**Protein MEMO1 (C4B63_13g258) in Trypanosoma cruzi**

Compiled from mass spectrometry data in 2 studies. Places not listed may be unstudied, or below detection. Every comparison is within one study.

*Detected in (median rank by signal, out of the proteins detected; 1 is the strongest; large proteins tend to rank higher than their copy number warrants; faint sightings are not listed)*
- trypomastigotes  #770 of 2300 (1 study)
- cultured cells (Trypanosoma cruzi with Rattus norvegicus)  #1300 of 3100 (1 study)
- cultured cells  #2000 of 3200 (1 study)

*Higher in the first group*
- metacyclic trypomastigotes vs epimastigotes, in Trypanosoma cruzi Sylvio X10 metacyclic trypomastigotes purified from culture vs Trypanosoma cruzi Sylvio X10 epimastigotes from axenic culture: 1.5-fold (n=4)
- amastigotes vs epimastigotes, in Trypanosoma cruzi Sylvio X10 amastigotes purified from infected H9-C2 cardiomyocyte cultures vs Trypanosoma cruzi Sylvio X10 epimastigotes from axenic culture: 1.9-fold (n=4)
- cell-derived trypomastigotes vs epimastigotes, in Trypanosoma cruzi Sylvio X10 cell culture-derived trypomastigotes from infected H9-C2 cardiomyocyte cultures vs Trypanosoma cruzi Sylvio X10 epimastigotes from axenic culture: 1.7-fold (n=4)